## Bos taurus MDH1 (Malate dehydrogenase, cytoplasmic)

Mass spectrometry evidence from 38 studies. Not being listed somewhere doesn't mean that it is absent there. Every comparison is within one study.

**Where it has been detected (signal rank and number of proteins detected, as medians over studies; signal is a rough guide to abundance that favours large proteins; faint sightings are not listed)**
submandibular gland; no. 48 of 3100 (1 study)
granulosa cells; no. 61 of 4100 (1 study)
rumen wall; no. 29 of 560 (1 study)
kidney; no. 96 of 5200 (1 study)
cumulus cells; no. 75 of 2100 (1 study)
cerebral cortex; no. 67 of 1200 (1 study)
anterior pituitary; no. 130 of 3800 (1 study)
vitreous humor; no. 72 of 1200 (1 study)
liver; no. 67 of 720 (1 study)
arcuate nucleus; no. 190 of 4300 (1 study)
milk somatic cells; no. 120 of 1500 (1 study)
corpus luteum; no. 140 of 1700 (1 study)
MDBK cells; no. 190 of 3100 (1 study)
longissimus thoracis muscle; no. 82 of 600 (1 study)
skeletal muscle; no. 84 of 580 (2 studies, 77 to 92)
MDBK cells (Bos taurus with Caprine alphaherpesvirus 1); no. 220 of 3100 (1 study)
testis; no. 260 of 4400 (1 study)
foodcrust; no. 75 of 230 (1 study)
endometrial epithelial cells; no. 250 of 1700 (1 study)
myoblasts; no. 440 of 4800 (1 study)
rumen epithelium; no. 430 of 3000 (1 study)
sperm; no. 410 of 1700 (3 studies, 400 to 460)
oocytes; no. 290 of 700 (2 studies, 220 to 360)
blood serum; no. 230 of 400 (1 study)
embryo; no. 540 of 1700 (1 study)
blastocyst; no. 670 of 2200 (2 studies, 230 to 1100)
4-6 cell embryo; no. 620 of 1600 (1 study)
8-12 cell embryo; no. 660 of 1600 (1 study)

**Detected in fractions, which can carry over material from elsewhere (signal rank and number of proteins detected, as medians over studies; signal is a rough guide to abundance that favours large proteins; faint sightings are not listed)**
rod outer segments, membranes; no. 100 of 2900 (1 study)
milk, extracellular vesicles; no. 60 of 500 (1 study)
retinal rod outer segment discs, soluble fraction; no. 40 of 140 (1 study)
heart, mitochondria; no. 390 of 3500 (1 study)
seminal plasma, extracellular vesicles; no. 280 of 1800 (1 study)
BL20 cells, extracellular vesicles (Bos taurus with Theileria annulata); no. 200 of 810 (1 study)
uterine fluid, extracellular vesicles; no. 520 of 2100 (1 study)

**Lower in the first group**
culture medium of knee articular cartilage explants from 1-2-week-old calves; mechanical injury vs uninjured: 2.3x (n=3)
culture medium of knee articular cartilage explants from 1-2-week-old calves; injury plus cytokines vs untreated: 1.5x (n=3)
small extracellular vesicles isolated by ultracentrifugation from foetal bovine serum; heat inactivation after EV depletion vs heat inactivation before EV depletion: 2.7x (n=3)

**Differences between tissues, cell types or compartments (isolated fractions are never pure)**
Bos taurus decellularized extracellular matrix; endometrium vs oviduct: 2.6x lower (n=10)